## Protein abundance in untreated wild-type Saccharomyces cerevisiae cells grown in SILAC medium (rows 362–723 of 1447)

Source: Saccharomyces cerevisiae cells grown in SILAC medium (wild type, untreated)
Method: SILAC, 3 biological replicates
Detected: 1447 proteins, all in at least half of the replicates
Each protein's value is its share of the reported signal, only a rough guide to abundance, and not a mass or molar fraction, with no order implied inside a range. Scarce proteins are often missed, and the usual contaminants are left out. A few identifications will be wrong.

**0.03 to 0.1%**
ARS-binding factor 2, mitochondrial (ABF2) [Q02486]; Branched-chain-amino-acid aminotransferase, cytosolic (BAT2) [P47176]; Clathrin heavy chain (CHC1) [P22137]; Cu(2+) suppressing and bleomycin sensitive protein 1 (CUB1) [Q08977]; Dolichol-phosphate mannosyltransferase (DPM1) [P14020]; Long-chain-fatty-acid--CoA ligase 1 (FAA1) [P30624]; Eukaryotic translation initiation factor 2 subunit gamma (GCD11) [P32481]; Glutamine--fructose-6-phosphate aminotransferase [isomerizing] (GFA1) [P14742]; Glycerol-1-phosphate phosphohydrolase 2 (GPP2) [P40106]; GMP synthase [glutamine-hydrolyzing] (GUA1) [P38625]; Histidinol-phosphate aminotransferase (HIS5) [P07172]; Protein HMF1 (HMF1) [P40037]; Histidine--tRNA ligase, mitochondrial (HTS1) [P07263]; Hexokinase-1 (HXK1) [P04806]; Glutathione peroxidase-like peroxiredoxin HYR1 (HYR1) [P40581]; Isocitrate dehydrogenase [NAD] subunit 2, mitochondrial (IDH2) [P28241]; Isopentenyl-diphosphate delta-isomerase (IDI1) [P15496]; Oxysterol-binding protein homolog 4 (KES1) [P35844]; 2-oxoglutarate dehydrogenase, mitochondrial (KGD1) [P20967]; Nucleosome assembly protein (NAP1) [P25293]; Eukaryotic translation initiation factor 3 subunit C (NIP1) [P32497]; Proteasome subunit alpha type-3 (PRE9) [P23638]; Thiosulfate:glutathione sulfurtransferase (RDL1) [Q12305]; Ran GTPase-activating protein 1 (RNA1) [P11745].
Large ribosomal subunit protein eL24A (RPL24A) [P04449]; 26S proteasome regulatory subunit RPN1 (RPN1) [P38764]; DNA-directed RNA polymerase II subunit RPB1 (RPO21) [P04050]; Small ribosomal subunit protein uS14B (RPS29B) [P41058]; 26S proteasome regulatory subunit 4 homolog (RPT2) [P40327]; Alpha-soluble NSF attachment protein (SEC17) [P32602]; S-(hydroxymethyl)glutathione dehydrogenase (SFA1) [P32771]; Adenylyl cyclase-associated protein (SRV2) [P17555]; Eukaryotic translation initiation factor 2 subunit beta (SUI3) [P09064]; T-complex protein 1 subunit alpha (TCP1) [P12612]; Tropomyosin-1 (TPM1) [P17536]; Ubiquitin carboxyl-terminal hydrolase 6 (UBP6) [P43593]; V-type proton ATPase subunit G (VMA10) [P48836]; Vacuolar protein sorting-associated protein 1 (VPS1) [P21576].

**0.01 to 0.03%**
Phosphoribosylaminoimidazole-succinocarboxamide synthase (ADE1) [P27616]; Adenylosuccinate synthetase (ADE12) [P80210]; Adenylosuccinate lyase (ADE13) [Q05911]; Bifunctional purine biosynthesis protein ADE16 (ADE16) [P54113]; Phosphoribosylaminoimidazole carboxylase (ADE2) [P21264]; Altered inheritance of mitochondria protein 9, mitochondrial (AIM9) [P40053]; Actin-interacting protein 1 (AIP1) [P46680]; Aldehyde dehydrogenase 5, mitochondrial (ALD5) [P40047]; D-arabinono-1,4-lactone oxidase (ALO1) [P54783]; Protein APA1 (APA1) [P16550]; Aminopeptidase 2, mitochondrial (APE2) [P32454]; D-arabinose dehydrogenase [NAD(P)+] heavy chain (ARA1) [P38115]; Actin-related protein 2/3 complex subunit 2 (ARC35) [P53731]; Ornithine carbamoyltransferase (ARG3) [P05150]; Aromatic amino acid aminotransferase 2 (ARO9) [P38840]; L-asparaginase 1 (ASP1) [P38986]; ATP synthase subunit epsilon, mitochondrial (ATP15) [P21306]; ATP synthase subunit f, mitochondrial (ATP17) [Q06405]; ATP synthase subunit gamma, mitochondrial (ATP3) [P38077]; ATP synthase subunit d, mitochondrial (ATP7) [P30902]; Myosin tail region-interacting protein MTI1 (BBC1) [P47068]; cAMP-dependent protein kinase regulatory subunit (BCY1) [P07278]; (R,R)-butanediol dehydrogenase (BDH1) [P39714]; Protein CAJ1 (CAJ1) [P39101]; Elongation factor 1-gamma 1 (CAM1) [P29547]; T-complex protein 1 subunit delta (CCT4) [P39078]; T-complex protein 1 subunit epsilon (CCT5) [P40413]; T-complex protein 1 subunit zeta (CCT6) [P39079].
T-complex protein 1 subunit eta (CCT7) [P42943]; Cell division control protein 12 (CDC12) [P32468]; Cell division control protein 3 (CDC3) [P32457]; Hsp90 co-chaperone Cdc37 (CDC37) [P06101]; Catabolic L-serine/threonine dehydratase (CHA1) [P25379]; Proteasome-interacting protein CIC1 (CIC1) [P38779]; Probable electron transfer flavoprotein subunit beta (CIR1) [P42940]; Clustered mitochondria protein 1 (CLU1) [Q03690]; Coatomer subunit alpha (COP1) [P53622]; Exportin-1 (CRM1) [P30822]; Coronin-like protein (CRN1) [Q06440]; Tricarboxylate transport protein (CTP1) [P38152]; ATP-dependent RNA helicase DBP2 (DBP2) [P24783]; m7GpppX diphosphatase (DCS1) [Q06151]; RNA polymerase II degradation factor 1 (DEF1) [P35732]; ATP-dependent RNA helicase DHH1 (DHH1) [P39517]; Ubiquitin domain-containing protein DSK2 (DSK2) [P48510]; Transcription elongation factor S-II (DST1) [P07273]; EH domain-containing and endocytosis protein 1 (EDE1) [P34216]; Eisosome protein 1 (EIS1) [Q05050]; Pre-rRNA-processing protein ESF1 (ESF1) [Q06344]; Enoyl-[acyl-carrier-protein] reductase, mitochondrial (ETR1) [P38071]; Long-chain-fatty-acid--CoA ligase 4 (FAA4) [P47912]; Protein FMP52, mitochondrial (FMP52) [P40008]; FK506-binding protein 4 (FPR4) [Q06205]; Phenylalanine--tRNA ligase alpha subunit (FRS2) [P15625]; Family of serine hydrolases 1 (FSH1) [P38777]; Uracil phosphoribosyltransferase (FUR1) [P18562].
Translation initiation factor eIF2B subunit epsilon (GCD6) [P32501]; Protein GCN20 (GCN20) [P43535]; ADP-ribosylation factor GTPase-activating protein GCS1 (GCS1) [P35197]; Glycine dehydrogenase (decarboxylating), mitochondrial (GCV2) [P49095]; Glycine cleavage system H protein, mitochondrial (GCV3) [P39726]; Rab GDP-dissociation inhibitor (GDI1) [P39958]; Golgi to ER traffic protein 2 (GET2) [P40056]; ATPase GET3 (GET3) [Q12154]; ADP-ribosylation factor-binding protein GGA2 (GGA2) [P38817]; Mitochondrial GTP/GDP carrier protein 1 (GGC1) [P38988]; ADP-ribosylation factor GTPase-activating protein GLO3 (GLO3) [P38682]; Glutathione reductase (GLR1) [P41921]; Glutamate synthase [NADH] (GLT1) [Q12680]; Glyoxylate reductase 1 (GOR1) [P53839]; NADPH-dependent methylglyoxal reductase GRE2 (GRE2) [Q12068]; NADPH-dependent aldose reductase GRE3 (GRE3) [P38715]; Glutaredoxin-1 (GRX1) [P25373]; Glutathione synthetase GSH2 (GSH2) [Q08220]; ATP-dependent RNA helicase HAS1 (HAS1) [Q03532]; ATP-dependent RNA helicase HCA4 (HCA4) [P20448]; Imidazole glycerol phosphate synthase hisHF (HIS7) [P33734]; High mobility group protein 1 (HMO1) [Q03973]; Hypoxanthine-guanine phosphoribosyltransferase (HPT1) [Q04178]; Heat shock protein 26 (HSP26) [P15992]; Heat shock protein 78, mitochondrial (HSP78) [P33416]; Histone H2A.2 (HTA2/HTA1) [P04912]; Isocitrate dehydrogenase [NAD] subunit 1, mitochondrial (IDH1) [P28834]; Acetolactate synthase small subunit, mitochondrial (ILV6) [P25605].
Inosine-5'-monophosphate dehydrogenase 4 (IMD4) [P50094]; Importin subunit beta-4 (KAP123) [P40069]; Importin subunit beta-1 (KAP95) [Q06142]; Dihydrolipoyllysine-residue succinyltransferase component of 2-oxoglutarate dehydrogenase complex, mitochondrial (KGD2) [P19262]; 3-isopropylmalate dehydrogenase (LEU2) [P04173]; 2-isopropylmalate synthase 2, mitochondrial (LEU9) [Q12166]; Deoxyhypusine hydroxylase (LIA1) [P47120]; LSM complex subunit LSM5 (LSM5) [P40089]; Methionine aminopeptidase 1 (MAP1) [Q01662]; Methionine aminopeptidase 2 (MAP2) [P38174]; Malate dehydrogenase, peroxisomal (MDH3) [P32419]; Mitochondrial distribution and morphology protein 38 (MDM38) [Q08179]; Methionine--tRNA ligase, cytoplasmic (MES1) [P00958]; mRNA export factor MEX67 (MEX67) [Q99257]; C-1-tetrahydrofolate synthase, mitochondrial (MIS1) [P09440]; Methylthioribose-1-phosphate isomerase (MRI1) [Q06489]; Uncharacterized protein MRP8 (MRP8) [P35719]; Ribosome assembly factor MRT4 (MRT4) [P33201]; Methylenetetrahydrofolate dehydrogenase [NAD(+)] (MTD1) [Q02046]; Multisite-specific tRNA:(cytosine-C(5))-methyltransferase (NCL1) [P38205]; NADPH--cytochrome P450 reductase (NCP1) [P16603]; External NADH-ubiquinone oxidoreductase 1, mitochondrial (NDE1) [P40215]; Nucleolar protein NET1 (NET1) [P47035]; [NU+] prion formation protein 1 (NEW1) [Q08972]; NifU-like protein, mitochondrial (NFU1) [P32860]; H/ACA ribonucleoprotein complex subunit NHP2 (NHP2) [P32495]; Non-histone chromosomal protein 6A (NHP6A) [P11632]; Nucleolar protein 12 (NOP12) [Q08208].
25S rRNA (cytosine(2870)-C(5))-methyltransferase (NOP2) [P40991]; Nucleolar protein 4 (NOP4) [P37838]; Pescadillo homolog (NOP7) [P53261]; Nucleoporin NSP1 (NSP1) [P14907]; Nuclear transport factor 2 (NTF2) [P33331]; Nuclear GTP-binding protein NUG1 (NUG1) [P40010]; Nucleoporin NUP60 (NUP60) [P39705]; Mitochondrial 2-oxodicarboxylate carrier 2 (ODC2) [Q99297]; Polyamine N-acetyltransferase 1 (PAA1) [Q12447]; Actin cytoskeleton-regulatory complex protein PAN1 (PAN1) [P32521]; Protein PAR32 (PAR32) [Q12515]; Pyruvate dehydrogenase complex protein X component, mitochondrial (PDX1) [P16451]; Pyridoxamine 5'-phosphate oxidase (PDX3) [P38075]; Saccharopepsin (PEP4) [P07267]; Protein PET10 (PET10) [P36139]; Phosphoglucomutase 1 (PGM1) [P33401]; Prohibitin-2 (PHB2) [P50085]; SRP-independent targeting protein 3 (PHO88) [P38264]; Mannose-6-phosphate isomerase (PMI40) [P29952]; Nicotinamidase (PNC1) [P53184]; FACT complex subunit POB3 (POB3) [Q04636]; Cerevisin (PRB1) [P09232]; Proteasome subunit beta type-4 (PRE1) [P22141]; Probable proteasome subunit alpha type-7 (PRE10) [P21242]; Proteasome subunit alpha type-6 (PRE5) [P40302]; Proteasome subunit alpha type-4 (PRE6) [P40303]; Ribose-phosphate pyrophosphokinase 1 (PRS1) [P32895]; Peroxiredoxin PRX1, mitochondrial (PRX1) [P34227].
Protoplast secreted protein 2 (PST2) [Q12335]; Proteasome subunit beta type-3 (PUP3) [P25451]; tRNA pseudouridine synthase 1 (PUS1) [Q12211]; Multisubstrate pseudouridine synthase 7 (PUS7) [Q08647]; Delta-1-pyrroline-5-carboxylate dehydrogenase, mitochondrial (PUT2) [P07275]; Polyol phosphate phosphatase PYP1 (PYP1) [P53981]; Cytochrome b-c1 complex subunit 7, mitochondrial (QCR7) [P00128]; Glutamine-dependent NAD(+) synthetase (QNS1) [P38795]; UDP-N-acetylglucosamine pyrophosphorylase (QRI1) [P43123]; Tubulin-specific chaperone A (RBL2) [P48606]; Rho GDP-dissociation inhibitor (RDI1) [Q12434]; Coatomer subunit delta (RET2) [P43621]; 3,4-dihydroxy-2-butanone 4-phosphate synthase (RIB3) [Q99258]; Single-stranded DNA-binding protein RIM1, mitochondrial (RIM1) [P32445]; Translation initiation factor RLI1 (RLI1) [Q03195]; Ribosome biogenesis protein RLP7 (RLP7) [P40693]; [PIN+] prion protein RNQ1 (RNQ1) [P25367]; Ribonucleoside-diphosphate reductase large chain 1 (RNR1) [P21524]; Ribonucleoside-diphosphate reductase small chain 1 (RNR2) [P09938]; DNA-directed RNA polymerase I subunit RPA135 (RPA135) [P22138]; DNA-directed RNA polymerase I subunit RPA190 (RPA190) [P10964]; DNA-directed RNA polymerases I and III subunit RPAC1 (RPC40) [P07703]; Large ribosomal subunit protein eL21A (RPL21A) [Q02753]; Large ribosomal subunit protein uL24A (RPL26A) [P05743]; Large ribosomal subunit protein eL29 (RPL29) [P05747]; Large ribosomal subunit protein eL37B (RPL37B) [P51402]; Large ribosomal subunit protein eL43B (RPL43B/RPL43A) [P0CX26]; 26S proteasome regulatory subunit RPN10 (RPN10) [P38886].
Ubiquitin carboxyl-terminal hydrolase RPN11 (RPN11) [P43588]; 26S proteasome regulatory subunit RPN12 (RPN12) [P32496]; 26S proteasome regulatory subunit RPN2 (RPN2) [P32565]; 26S proteasome regulatory subunit RPN7 (RPN7) [Q06103]; 26S proteasome regulatory subunit RPN8 (RPN8) [Q08723]; Large ribosomal subunit protein P1A (RPP1A) [P05318]; Small ribosomal subunit protein uS2B (RPS0B) [P46654]; Small ribosomal subunit protein eS10A (RPS10A) [Q08745]; 26S proteasome regulatory subunit 7 homolog (RPT1) [P33299]; 26S proteasome regulatory subunit 6B homolog (RPT3) [P33298]; 26S proteasome subunit RPT4 (RPT4) [P53549]; 26S proteasome regulatory subunit 6A (RPT5) [P33297]; 26S proteasome regulatory subunit 8 homolog (RPT6) [Q01939]; Ribosome assembly protein RRB1 (RRB1) [Q04225]; ATP-dependent rRNA helicase RRP3 (RRP3) [P38712]; E3 ubiquitin-protein ligase RSP5 (RSP5) [P39940]; Restriction of telomere capping protein 3 (RTC3) [P38804]; RuvB-like protein 2 (RVB2) [Q12464]; Reduced viability upon starvation protein 167 (RVS167) [P39743]; S-adenosylmethionine synthase 2 (SAM2) [P19358]; Homocysteine S-methyltransferase 2 (SAM4) [Q08985]; Protein transport protein SBH1 (SBH1) [P52870]; Single-stranded nucleic acid-binding protein (SBP1) [P10080]; Proteasome subunit alpha type-1 (SCL1) [P21243]; Protein transport protein SEC13 (SEC13) [Q04491]; Vesicular-fusion protein SEC18 (SEC18) [P18759]; Coatomer subunit beta' (SEC27) [P41811]; Coatomer subunit epsilon (SEC28) [P40509].
26S proteasome complex subunit SEM1 (SEM1) [O94742]; SED5-binding protein 2 (SFB2) [P53953]; UBX domain-containing protein 1 (SHP1) [P34223]; Seventh homolog of septin 1 (SHS1) [Q07657]; Actin cytoskeleton-regulatory complex protein SLA1 (SLA1) [P32790]; Protein SLA2 (SLA2) [P33338]; Ubiquitin-like protein SMT3 (SMT3) [Q12306]; Synaptobrevin homolog 1 (SNC1) [P31109]; Endoplasmic reticulum transmembrane helix translocase (SPF1) [P39986]; Transcription factor SPN1 (SPN1) [Q06505]; Transcription elongation factor SPT5 (SPT5) [P27692]; Importin subunit alpha (SRP1) [Q02821]; Heat shock protein homolog SSE2 (SSE2) [P32590]; Ceramide-binding protein SVF1 (SVF1) [Q05515]; Suppressor of yeast profilin deletion (SYP1) [P25623]; Tricalbin-3 (TCB3) [Q03640]; Glyceraldehyde-3-phosphate dehydrogenase 1 (TDH1) [P00360]; Glyceraldehyde-3-phosphate dehydrogenase 2 (TDH2) [P00358]; Protein THO1 (THO1) [P40040]; Homoserine kinase (THR1) [P17423]; Eukaryotic translation initiation factor 4B (TIF3) [P34167]; Eukaryotic translation initiation factor 3 subunit I (TIF34) [P40217]; Eukaryotic initiation factor 4F subunit p150 (TIF4631) [P39935]; Mitochondrial import inner membrane translocase subunit TIM10 (TIM10) [P87108]; Mitochondrial import inner membrane translocase subunit TIM13 (TIM13) [P53299]; Mitochondrial import inner membrane translocase subunit TIM44 (TIM44) [Q01852]; Mitochondrial import inner membrane translocase subunit TIM8 (TIM8) [P57744]; Mitochondrial import inner membrane translocase subunit TIM9 (TIM9) [O74700].
Translation machinery-associated protein 22 (TMA22) [P47089]; Mitochondrial import receptor subunit TOM40 (TOM40) [P23644]; Mitochondrial import receptor subunit TOM6 (TOM6) [P33448]; Protein phosphatase PP2A regulatory subunit A (TPD3) [P31383]; Alpha,alpha-trehalose-phosphate synthase [UDP-forming] 56 kDa subunit (TPS1) [Q00764]; Trehalose-phosphatase (TPS2) [P31688]; SAGA complex/NuA4 acetyltransferase complex subunit TRA1 (TRA1) [P38811]; Trehalose synthase complex regulatory subunit TSL1 (TSL1) [P38427]; Tubulin beta chain (TUB2) [P02557]; Elongation factor Tu, mitochondrial (TUF1) [P02992]; Ubiquitin-conjugating enzyme E2 4 (UBC4) [P15731]; Ubiquitin carboxyl-terminal hydrolase 3 (UBP3) [Q01477]; 4-aminobutyrate aminotransferase (UGA1) [P17649]; Dihydroorotate dehydrogenase (fumarate) (URA1) [P28272]; CTP synthase 1 (URA7) [P28274]; Vacuolar protein 8 (VAC8) [P39968]; Inositol hexakisphosphate and diphosphoinositol-pentakisphosphate kinase (VIP1) [Q06685]; V-type proton ATPase subunit C (VMA5) [P31412]; V-type proton ATPase subunit D (VMA8) [P32610]; V-type proton ATPase subunit a, vacuolar isoform (VPH1) [P32563]; Vacuolar transporter chaperone complex subunit 1 (VTC1) [P40046]; Tryptophan--tRNA ligase, cytoplasmic (WRS1) [Q12109]; WW domain-containing protein WWM1 (WWM1) [P43582]; 5'-3' exoribonuclease 1 (XRN1) [P22147]; Flavoprotein-like protein YCP4 (YCP4) [P25349]; Eukaryotic translation initiation factor 2A (YGR054W) [P53235]; Uncharacterized isomerase YHI9 (YHI9) [P38765]; Citrate/oxoglutarate carrier protein (YHM2) [Q04013].
LOG family protein YJL055W (YJL055W) [P47044]; Uncharacterized protein YJL132W (YJL132W) [P47014]; Probable pseudouridine-5'-phosphatase YKL033W-A (YKL033W-A) [Q86ZR7]; Uncharacterized protein YMR315W (YMR315W) [Q04869]; Cysteine--tRNA ligase (YNL247W) [P53852]; Uncharacterized protein YOL098C (YOL098C) [Q12496]; Aldehyde reductase YPR1 (YPR1) [Q12458]; Uncharacterized protein YPR148C (YPR148C) [Q06523]; GTP-binding protein YPT1 (YPT1) [P01123]; GTP-binding protein YPT52 (YPT52) [P36018]; Ypt/Rab-type GTPase YPT7 (YPT7) [P32939]; ADP-ribose pyrophosphatase (YSA1) [Q01976].

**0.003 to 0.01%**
Amidophosphoribosyltransferase (ADE4) [P04046]; Alcohol dehydrogenase 5 (ADH5) [P38113]; Actin-related protein 2/3 complex subunit 5 (ARC15) [P40518]; Chorismate mutase (ARO7) [P32178]; ATP synthase subunit delta, mitochondrial (ATP16) [Q12165]; ATP synthase subunit g, mitochondrial (ATP20) [Q12233]; Cytochrome c oxidase subunit 4, mitochondrial (COX4) [P04037]; Cruciform DNA-recognizing protein 1 (CRP1) [P38845]; Ubiquitin-binding protein CUE5 (CUE5) [Q08412]; Exosome complex exonuclease DIS3 (DIS3) [Q08162]; Diphthine methyl ester synthase (DPH5) [P32469].
Fe-S cluster assembly protein DRE2 (DRE2) [P36152]; Protein EAP1 (EAP1) [P36041]; Epsin-3 (ENT3) [P47160]; Peptidyl-prolyl cis-trans isomerase ESS1 (ESS1) [P22696]; GTP cyclohydrolase 1 (FOL2) [P51601]; Peroxisomal hydratase-dehydrogenase-epimerase (FOX2) [Q02207]; Monothiol glutaredoxin-3 (GRX3) [Q03835]; Nuclear polyadenylated RNA-binding protein 4 (HRP1) [Q99383]; Heat shock protein 42 (HSP42) [Q12329]; LAS seventeen-binding protein 1 (LSB1) [P53281]; NADH-cytochrome b5 reductase 2 (MCR1) [P36060].
Ubiquitin-like protein MDY2 (MDY2) [Q12285]; Mitochondrial genome maintenance protein MGM101 (MGM101) [P32787]; Myosin light chain 1 (MLC1) [P53141]; NET1-associated nuclear protein 1 (NAN1) [Q02931]; N-terminal acetyltransferase A complex subunit NAT1 (NAT1) [P12945]; Rotenone-insensitive NADH-ubiquinone oxidoreductase, mitochondrial (NDI1) [P32340]; Omega-amidase NIT3 (NIT3) [P49954]; Pro-apoptotic serine protease NMA111 (NMA111) [P53920]; H/ACA ribonucleoprotein complex subunit NOP10 (NOP10) [Q6Q547]; GPN-loop GTPase 1 (NPA3) [P47122]; Cytosolic neutral trehalase (NTH1) [P32356].
Nuclear migration protein NUM1 (NUM1) [Q00402]; Nucleoporin NUP2 (NUP2) [P32499]; Prohibitin-1 (PHB1) [P40961]; Dolichyl-phosphate-mannose--protein mannosyltransferase 2 (PMT2) [P31382]; Probable phosphoglycerate mutase PMU1 (PMU1) [P36069]; Ribose-phosphate pyrophosphokinase 3 (PRS3) [P38689]; Pumilio homology domain family member 6 (PUF6) [Q04373]; Regulation of enolase protein 1 (REE1) [P40893]; Small ribosomal subunit protein uS4A (RPS9A) [O13516]; Coatomer subunit gamma (SEC21) [P32074]; Protein transport protein SEC24 (SEC24) [P40482].
Protein translocation protein SEC63 (SEC63) [P14906]; Signal recognition particle subunit SEC65 (SEC65) [P29478]; 6-phosphogluconolactonase 3 (SOL3) [P38858]; Spermidine synthase SPE3 (SPE3) [Q12074]; Signal recognition particle subunit SRP54 (SRP54) [P20424]; F(1)-ATPase inhibitor STF1, mitochondrial (STF1) [P01098]; Trehalose synthase complex regulatory subunit TPS3 (TPS3) [P38426]; Tubulin alpha-1 chain (TUB1) [P09733]; Thiosulfate sulfurtransferase TUM1 (TUM1) [Q08686]; V-type proton ATPase subunit H (VMA13) [P41807]; Putative uncharacterized protein YCL042W (YCL042W) [P25572].
Endoplasmic reticulum transmembrane protein 1 (YET1) [P35723]; Monoglyceride lipase (YJU3) [P28321]; Uncharacterized protein YLR257W (YLR257W) [Q06146]; Uncharacterized membrane protein YML131W (YML131W) [Q03102]; Uncharacterized protein YMR074C (YMR074C) [Q04773].